Title: Tubulin gamma-2 chain (TUBG2), Homo sapiens

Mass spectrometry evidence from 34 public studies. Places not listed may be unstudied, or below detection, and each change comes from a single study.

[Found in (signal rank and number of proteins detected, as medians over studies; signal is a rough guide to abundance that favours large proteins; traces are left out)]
  ACH-3P cells | #990 of 2600 (1 study)
  Tig120 fibroblasts | #1500 of 3500 (1 study)
  HFFF-TERT fibroblasts (Homo sapiens with human cytomegalovirus) | #1900 of 5800 (1 study)
  786-O cells | #1000 of 1600 (1 study)
  brain microvascular endothelial cells | #1800 of 4900 (3 studies, 1800 to 2000)
  MAST109 cells | #2600 of 8700 (1 study)
  olfactory bulb | #1500 of 2700 (1 study)
  articular chondrocytes | #2400 of 7200 (1 study)
  KCNR cells | #2700 of 8700 (1 study)
  Mast97 cells | #2700 of 8700 (1 study)
  HFF cells infected with parasites (Toxoplasma gondii with Homo sapiens) | #1800 of 4000 (1 study)
  medulloblastoma | #2600 of 7200 (1 study)
  meninges | #1700 of 3100 (1 study)
  temporal cortex | #2300 of 5300 (1 study)
  testis | #1400 of 2000 (1 study)
  fibroblasts (Homo sapiens with Human betaherpesvirus 5) | #2700 of 6900 (1 study)
  fibroblasts | #2700 of 7000 (2 studies, 1900 to 3500)
  trophoblast stem cells | #2200 of 4400 (1 study)
  aortic smooth muscle cells | #2500 of 5300 (1 study)
  SW480 and SW620 cells | #2100 of 3700 (1 study)
  HFFF-TERT fibroblasts | #3000 of 6900 (2 studies, 2900 to 3100)
  HFFF-TERT fibroblasts (Homo sapiens with Vaccinia virus) | #3000 of 6900 (2 studies, 2900 to 3200)
  THP-1 macrophages (Homo sapiens with Vaccinia virus) | #3300 of 7200 (1 study)
  THP-1 macrophages | #3400 of 7100 (1 study)
  esophagus | #3200 of 6000 (1 study)
  fibroblasts (Homo sapiens with Murine respirovirus) | #3500 of 7300 (1 study)
  fibroblasts (Homo sapiens with human cytomegalovirus) | #3400 of 6600 (1 study)
  HFFF-TERT fibroblasts (Homo sapiens with Human betaherpesvirus 5) | #3500 of 7000 (2 studies, 2800 to 4300)
  iPSC-derived microglia | #3500 of 6500 (1 study)
  iPSC-derived cortical neurons | #3000 of 4600 (1 study)
  white matter | #3700 of 6900 (1 study)
  prefrontal cortex | #4600 of 8500 (1 study)

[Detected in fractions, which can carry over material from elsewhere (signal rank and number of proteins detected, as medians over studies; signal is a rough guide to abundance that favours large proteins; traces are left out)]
  HEK293 cells, soluble fraction | #1100 of 4300 (1 study)
  fibroblasts, organelles | #1600 of 6700 (1 study)
  fibroblasts, organelles (Homo sapiens with Murine respirovirus) | #1600 of 6700 (1 study)

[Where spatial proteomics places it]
  cytosol | NCI-H1568 cells, NCI-H2009 cells, NCI-H727 cells

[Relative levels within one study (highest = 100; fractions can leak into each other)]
  TALL-104 cells 100, REH cells 86, DND-41 cells 75, TANOUE cells 67, down to COG-LL-394h cells 6

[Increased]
  WEHI-092 (6 h) vs DMSO — human MDA-MB-231 breast cancer cells — 1.7× (n=5)
  Sertoli cell only syndrome vs obstructive azoospermia with normal spermatogenesis — formalin-fixed paraffin-embedded testis biopsies from men with azoospermia — 1.5× (n=9)

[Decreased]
  5 uM brequinar (7 days) vs DMSO — human PaTu-8902 pancreatic cancer cells — 1.4× (n=3)